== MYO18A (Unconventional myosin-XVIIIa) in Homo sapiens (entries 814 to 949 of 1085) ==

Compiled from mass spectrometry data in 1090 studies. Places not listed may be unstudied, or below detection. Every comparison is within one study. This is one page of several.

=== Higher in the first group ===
human RPTEC/TERT1 renal proximal tubular epithelial cells; FLCN knockout vs FLCN wild-type: 11x (n=3)
human SH-SY5Y neuroblastoma cells; retinoic acid (7 days) vs vehicle: quantified only in RA 7 d (n=3)
human SH-SY5Y neuroblastoma cells; differentiated vs undifferentiated, wild type: 1.7x (n=3)
human SH-SY5Y neuroblastoma cells; FT671 vs DMSO, undifferentiated: 1.5x (n=3)
human SH-SY5Y neuroblastoma cells; retinoic acid then retinoic acid plus TPA in 10% FBS for 6 days vs undifferentiated: 1.7x (n=3)
human SH-SY5Y neuroblastoma cells; retinoic acid in 3% FBS for 6 days vs undifferentiated: 1.5x (n=3)
human SK-HEP-1 hepatocellular carcinoma cells; 3D culture vs 2D culture: 1.6x (n=4)
full-thickness skin biopsies from leg wounds of healthy older adults; 2 days after wounding vs 1 day after wounding: 1.3x (n=14)
sonicate fluid from arthroplasty components removed at revision surgery from people; periprosthetic joint infection vs non-infectious arthroplasty failure: 3.1x (n=24)
human SUM159 breast cancer cells; MZ1-resistant vs parental: 2x (n=4)
human SW1222 colorectal cancer cells; acidic pH 6.4 vs pH 7.4, both in hypoxia: 1.9x (n=3)
culture supernatant of human THP-1 cells; TNF plus cycloheximide (4 h) vs before treatment: 4.8x (n=4)
culture supernatant of human THP-1 cells; TNF plus cycloheximide (24 h) vs before treatment: 2.8x (n=4)
PMA-differentiated human THP-1 macrophages; MVA infection (12 h) vs mock-infected (12 h): 1.5x (n=2)
PMA-differentiated human THP-1 macrophages; MVA infection with cytosine arabinoside (12 h) vs mock-infected (12 h): 1.5x (n=2)
human U937 promonocytic cells; DON vs untreated: 1.4x (n=3)
human U937 promonocytic cells; DON plus prostratin vs untreated: 1.4x (n=3)
tissue-engineered human veins; reconditioning with whole blood vs decellularized: 1.4x (n=15)

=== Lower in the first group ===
human A1847 ovarian cancer cells; thalidomide-degrader-resistant vs parental: 2x (n=4)
adrenal gland tissue from children; adrenocortical tumour vs normal adrenal tissue: 1.9x (n=32)
primary B cells isolated from human peripheral blood and cultured; EBV infection (2 days) vs uninfected: 1.7x (n=3)
primary B cells isolated from human peripheral blood and cultured; EBV infection (4 days) vs uninfected: 1.8x (n=3)
primary B cells isolated from human peripheral blood and cultured; EBV infection (7 days) vs uninfected: 1.5x (n=3)
primary B cells isolated from human peripheral blood and cultured; EBV infection (14 days) vs uninfected: 1.3x (n=3)
chromatin fraction of human BLaER1 cells; 24 h after induction vs uninduced, both DMSO vehicle: 1.6x (n=3)
human BT-549 breast cancer cells vs human MCF-10A breast epithelial cells; BT-549 triple-negative breast cancer cells vs non-tumorigenic MCF-10A cells: 12x (n=9)
conditioned medium of human DiFi colorectal cancer cells; 3D bioreactor vs 2D plate culture, exomeres: quantified only in Exomere 2D (n=3)
microdissected parenchymal regions of pancreas from pancreatic ductal adenocarcinoma patients; neoplastic parenchyma vs histologically healthy acinar parenchyma: 1.6x (n=9)
laser-microdissected epithelial cells from human fallopian tube lesions and high-grade serous carcinoma; STIL vs FOXJ1-negative epithelium: 1.6x (n=8)
human HCT116 colorectal cancer cells; CSC-enriched spheroids in serum-free 3D culture vs adherent parental cells in serum-containing medium: 6.2x (n=3)
human HEK293T cells; cysteine-free medium vs complete medium (24 h): 1.7x (n=4)
lysosomes purified from human HEK293T cells; LYSET knockout vs wild type: 2.8x (n=3)
human Huh7.5 hepatoma cells transduced with lentivirus; Zika virus infection vs mock, in empty-vector control cells: 2.3x (n=4)
human induced pluripotent stem cells 201B7 vs human dermal fibroblasts HDF1388 in culture; iPSC 201B7 vs parental dermal fibroblasts: 2.2x (n=3)
human iPSC-derived endothelial cells vs human induced pluripotent stem cells; iPSC-derived endothelial cells (day 21) vs undifferentiated iPSCs: 2x (n=3)
human JMSU1 bladder cancer cells; erdafitinib-resistant vs parental: 2.2x (n=3)
lysosomes isolated by Lyso-IP from human K562 CRISPRi cells (total lysosomal extract); ATP6V1E1 knockdown vs non-targeting control: 3.6x (n=3)
human K562 chronic myeloid leukemia cells and their imatinib-resistant derivative ImR; imatinib-resistant ImR vs parental K562, both drug-free: 1.9x (n=4)
formalin-fixed paraffin-embedded liver tissue from patients with hepatocellular carcinoma; lymphocyte-rich hepatocellular carcinoma vs adjacent normal tissue: 1.6x (n=13)
human LNCaP prostate cancer cells vs human RWPE-1 benign prostate epithelial cells; LNCaP prostate cancer cells vs benign RWPE-1 cells, both in MEM: 1.9x (n=3)
monocyte-derived myeloid cells from healthy human blood donors vs monocytes from healthy human blood donors; M1 macrophages vs monocytes: 2.3x (n=3)
monocyte-derived myeloid cells from healthy human blood donors vs monocytes from healthy human blood donors; M2 macrophages vs monocytes: 1.9x (n=3)
human MDA-MB-231 triple-negative breast cancer cells; cisplatin-resistant vs cisplatin-sensitive: 1.5x (n=3)
human MDA-MB-231 breast cancer cells; actinomycin D (18 h) vs untreated: 1.5x (n=5)
human MDA-MB-231 breast cancer cells; BMH-21 (18 h) vs untreated: 1.6x (n=5)
extracellular vesicles secreted by human MOLM-14 acute myeloid leukemia cells; 100 nM crenolanib vs DMSO control: 1.8x (n=3)
extracellular vesicles secreted by human MOLM-14 acute myeloid leukemia cells; 10 nM crenolanib plus 50 nM HPI-1 vs DMSO control: 1.8x (n=3)
monocyte-derived myeloid cells from healthy human blood donors; CAF-induced MDSC vs immature dendritic cells: 2.1x (n=3)
in vitro differentiated human SGBS adipocytes; 10 µM TBBPS vs DMSO (4 days): 1.6x (n=4)
in vitro differentiated human SGBS adipocytes; rosiglitazone vs DMSO (8 days): 1.8x (n=3)
in vitro differentiated human SGBS adipocytes; 10 µM TBBPS vs DMSO (8 days): 1.8x (n=4)
in vitro differentiated human SGBS adipocytes; 10 µM TCBPS vs DMSO (8 days): 1.6x (n=4)
in vitro stimulated primary human T cells; chronic vs acute stimulation at day 6: 2.6x (n=3)
in vitro stimulated primary human T cells; chronic vs acute stimulation at day 8: 2.5x (n=3)
PMA-differentiated human THP-1 macrophages vs human THP-1 cells; PMA-differentiated M0 macrophages vs undifferentiated THP-1 monocytes: 2x (n=3)

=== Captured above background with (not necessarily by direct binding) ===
streptavidin pull-downs from human 16HBE bronchial epithelial cells; CAR-BirA BioID vs control construct: 100x (n=4)
anti-HA pull-downs from human A375 melanoma cells; HA-EDEM2 pull-down vs empty vector pull-down: 4.1x (n=3)
anti-HA pull-downs from human A549 cells expressing HA-tagged viral proteins; HA-SARS-CoV ORF9b pull-down vs control pull-down: 4.7x (n=4)
PhastID proximity-labeling streptavidin pull-downs from human A549 cells; wild-type KRAS PhastID pull-down vs no-bait control: 16x (n=3)
PhastID proximity-labeling streptavidin pull-downs from human A549 cells; KRAS G12C PhastID pull-down vs no-bait control: 26x (n=3)
PhastID proximity-labeling streptavidin pull-downs from human A549 cells; KRAS G12D PhastID pull-down vs no-bait control: 15x (n=3)
PhastID proximity-labeling streptavidin pull-downs from human A549 cells; KRAS G12V PhastID pull-down vs no-bait control: 10x (n=3)
streptavidin pull-downs of biotinylated proteins from human AGS cells expressing TurboID; PRPF31-TurboID pull-down vs vector control: 7.1x (n=2, technical repeats)
engineered vascular tissues (fibrin-based 3D hydrogels) from primary human aortic smooth muscle cells, deglycosylated; guanidine-extracted ECM-enriched fraction vs tissue lysis buffer soluble fraction: 5.5x (n=7)
biotinylated DNA pull-downs from nuclear extracts of human glioblastoma stem cells; IQGAP3 promoter region 1 DNA pull-down vs control pull-down: 6.7x (n=2)
biotinylated DNA pull-downs from nuclear extracts of human glioblastoma stem cells; IQGAP3 promoter region 2 DNA pull-down vs control pull-down: 6.8x (n=2)
anti-GFP pull-downs from human HCT116 cells; UTP4-GFP pull-down vs control: 4.4x (n=3)
GFP-Trap pull-downs from human HEK-293 T-REx Flp-In cells; GFP-METTL9 pull-down vs GFP alone: quantified only in GFP-METTL9 (n=3)
anti-FLAG pull-downs from human HEK-293 cells; MAGOH-Δ37 pull-down vs anti-FLAG control: quantified only in MAGOH-Δ37 (n=3)
streptavidin pull-downs of APEX2-labelled proteins from human HEK293T cells expressing APEX2 fusion constructs; wild-type ZFP36L1-APEX2 pull-down vs GFP-APEX2 control: 2.4x (n=3)
anti-FLAG pull-downs from human HEK293T cells; induced MC089-FLAG pull-down vs empty vector pull-down: 2.7x (n=4)
anti-FLAG pull-downs from human HEK293T cells; RPL19-9xFLAG pull-down vs parental HEK293T pull-down: 2.7x (n=4)
anti-FLAG pull-downs from human HEK293T cells expressing dCas9 and a CXCR4-targeting gRNA; MCP-BEL1-VP16x2 pull-down vs unfused MCP pull-down: quantified only in BEL1-VP16x2 (n=4)
anti-FLAG pull-downs from human HEK293T cells expressing dCas9 and a CXCR4-targeting gRNA; MCP-VP16x2-BEL1 pull-down vs unfused MCP pull-down: quantified only in VP16x2-BEL1 (n=4)
anti-FLAG pull-downs from human HEK293T cells expressing dCas9 and a CXCR4-targeting gRNA; MCP-VIRF2-ICP4-11-MLLx3 pull-down vs unfused MCP pull-down: quantified only in VIRF2-ICP4-MLLx3 (n=4)
anti-AAK1 immunoprecipitates from human hTERT RPE1 cells; anti-AAK1 IP from wild-type vs AAK1 knockout cells: 14x (n=4)
anti-His magnetic bead pull-downs from lysates of human Huh7 cells; His-VHHp62 pull-down vs beads without VHHp62: 2x (n=3)
streptavidin pull-downs of biotin-labelled proteins from MALT1-knockout Jurkat cells reconstituted with UltraID constructs; UltraID-MALT1 wild type vs UltraID-P2A-MALT1 control: quantified only in UltraID-MALT1 wt (n=3)
streptavidin pull-downs with biotinylated monobodies from human K562 cell lysate; AS25 monobody pull-down vs HA4 Y87A control monobody pull-down: 6.9x (n=3)
anti-HA pull-downs from human MCF-10A cells; HA-PEAK3 pull-down vs empty vector pull-down, both with EGF for 5 min: 2x (n=3)
streptavidin pull-downs of biotinylated proteins from human RKO cells expressing TurboID-TRIM52 vs streptavidin pull-downs of biotinylated proteins from human RKO cells expressing TurboID-EGFP; TurboID-TRIM52 pull-down vs TurboID-EGFP pull-down, both with epoxomicin: 3.3x (n=3)
pull-downs from human primary CD4+ T cells differentiated in culture into Th17 cells; anti-phospho-STAT3 (Y705) pull-down vs IgG control pull-down, scrambled siRNA: 150x (n=4)
APEX2 proximity-labelling streptavidin pull-downs from human U2OS Flp-In T-REx cells expressing mitochondria-anchored FRB-FIS1; APEX2-ULK1-K46I vs APEX2 alone, both tethered to mitochondria: 2.8x (n=3)

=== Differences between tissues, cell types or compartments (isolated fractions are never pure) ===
Homo sapiens; embryonal carcinoma cells vs foreskin fibroblasts: 2x lower (n=3)
Homo sapiens A549 cells; late vs early endosomes, infected without amphotericin B: 2.9x lower (n=3)
extracellular vesicles isolated by density gradient from postmortem brain tissue of individuals with Alzheimer's disease; density fraction 4 (endo-lysosomal-enriched EVs) vs fraction 1 (plasma membrane-enriched EVs): 2.2x higher (n=8)
Homo sapiens CD4+ T cells; nucleus vs cytosol, resting cells: 2.7x lower (n=3)
Homo sapiens CD4+ T cells; membrane/organelle fraction vs cytosol, resting cells: 3.5x lower (n=3)
cortical brain tissue of healthy adult humans; isolated cerebral vessels vs bulk cortical tissue: 3.8x lower (n=4)
Homo sapiens cultured cells; nucleus vs cytoplasm in mock-infected cells: 13x higher (n=4)
conditioned medium of human DiFi colorectal cancer cells; exomeres vs extracellular vesicle pellet, 3D culture: quantified only in EV pellet 3D (n=3)
conditioned medium of human DiFi colorectal cancer cells; supermeres vs extracellular vesicle pellet, 3D culture: quantified only in EV pellet 3D (n=3)
Homo sapiens; embryonic stem cells vs foreskin fibroblasts: 5.2x lower (n=3)
Homo sapiens; fibroblasts vs iPSCs: 1.4x higher (n=3)
Homo sapiens; foreskin fibroblasts vs H9 embryonic stem cells: 1.4x higher (n=3)
Homo sapiens; foreskin fibroblasts vs HS980 embryonic stem cells: 1.4x higher (n=3)
Homo sapiens foreskin fibroblasts; nuclear vs cytoplasmic fraction, mock-infected: 4.9x higher (n=3)
Homo sapiens HEK293F cells; nuclear fraction vs cytoplasmic fraction: 3.4x higher (n=4)
human HEK293T cells expressing cleavable epitope-tagged REEP5; microsomes vs cell lysate: 2x higher (n=3)
human HEK293T cells expressing cleavable epitope-tagged SEC61b; microsomes vs cell lysate: 2.1x higher (n=3)
Homo sapiens; hepatic stellate cells vs hepatocytes: 5.6x lower (n=3)
Homo sapiens; HT-29 cells vs iPSCs: 3.5x higher (n=3)
Homo sapiens; HUVECs vs iPSCs: 2.3x lower (n=3)
Homo sapiens iPSC-derived cortical neurons; neurites vs somata, wild-type ZNF804A: 1.6x higher (n=5)
extracellular vesicles from conditioned medium of human Jurkat cells; 100,000 g pellet vs 10,000 g pellet: 2x lower (n=3)
Homo sapiens; KURAMOCHI vs NIHOVCAR3 cells: 1.5x higher (n=6)
Homo sapiens; KURAMOCHI vs CAOV3 cells: 1.9x higher (n=6)
Homo sapiens; liver sinusoidal endothelial cells vs hepatocytes: 10x lower (n=3)
human neural stem cells; nucleus vs whole cell input: 3.2x higher (n=4)
human neural stem cells; nucleus vs cytosol: 2.5x higher (n=4)
Homo sapiens; hSYN1::dTomato+ neurons vs SOX2::EGFP+ progenitors at day 40: 1.8x higher (n=3)
Homo sapiens; hSYN1::dTomato+ neurons vs SOX2::EGFP+ progenitors at day 60: 1.4x higher (n=3)
Homo sapiens; stroma vs tumor epithelium: 3.4x lower (n=15)
Homo sapiens; RKO cells vs iPSCs: 1.9x lower (n=3)
Homo sapiens cell surface; RS4;11 B-ALL cells vs EBV B lymphoblastoid cells: 3.4x higher (n=3)
human SW480 colorectal cancer cells; small extracellular vesicles vs cell lysate: 6.6x higher (n=3)
human SW480 colorectal cancer cells; large extracellular vesicles vs cell lysate: 11x higher (n=3)
human SW480 colorectal cancer cells; small membrane-bound remnants vs cell lysate: 19x higher (n=3)
human SW620 colorectal cancer cells; small extracellular vesicles vs cell lysate: 150x higher (n=3)
human SW620 colorectal cancer cells; large extracellular vesicles vs cell lysate: 210x higher (n=3)
human SW620 colorectal cancer cells; small membrane-bound remnants vs cell lysate: 110x higher (n=3)
Homo sapiens trophectoderm stem cells; extruded nanovesicles vs whole cell lysate: 6.1x higher (n=5)
Homo sapiens; whole adipose tissue vs stromal vascular fraction: 2.4x lower (n=7)

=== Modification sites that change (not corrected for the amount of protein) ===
K1984 ubiquitylation (GlyGly on lysine) (Q92614): left atrial appendage tissue of patients undergoing cardiac valve surgery; atrial fibrillation vs sinus rhythm: 2.9x lower (n=3)
K912 ubiquitylation (GlyGly on lysine) (Q92614): left atrial appendage tissue of patients undergoing cardiac valve surgery; atrial fibrillation vs sinus rhythm: 3.2x lower (n=3)
S101 phosphorylation (Q92614): human 59M ovarian cancer cells; CT45 siRNA vs control siRNA, untreated: 2x higher (n=4)
S101 phosphorylation (Q92614): human HCT116 cells; Salmonella infection (30 min) vs uninfected: 1.5x higher (n=3)
S101 phosphorylation (Q92614): human OVCAR5 ovarian cancer cells; cisplatin for 24 h vs untreated, V5-CT45 cells: 2.5x higher (n=4)
S101 phosphorylation (Q92614): human SW-480 colorectal adenocarcinoma cells; LB-100 (4 µM, 12 h) vs untreated: 1.6x lower (n=4)
S102 phosphorylation (Q92614): human 59M ovarian cancer cells; CT45 siRNA vs control siRNA, untreated: 2.1x higher (n=4)
S102 phosphorylation (Q92614): human cardiac myocytes (HCM) in culture; 10% serum (10 min) vs untreated: 7.4x lower (n=4)
S102 phosphorylation (Q92614): human HCT116 cells; Salmonella infection (30 min) vs uninfected: 1.5x higher (n=3)
S102 phosphorylation (Q92614): human OVCAR5 ovarian cancer cells; cisplatin for 24 h vs untreated, V5-CT45 cells: 1.6x higher (n=4)
S102 phosphorylation (Q92614): human T24 bladder cancer cells; hypoxia and glucose deprivation vs normoxia and glucose-replete: 2.6x higher (n=3)
S1067 phosphorylation (Q92614): human 59M ovarian cancer cells; CT45 siRNA vs control siRNA, untreated: 2.1x lower (n=4)
S1067 phosphorylation (Q92614-3): mononuclear cells from acute myeloid leukemia patient blood, snap-frozen; overnight delay vs direct processing, both snap-frozen: 3.4x higher (n=2)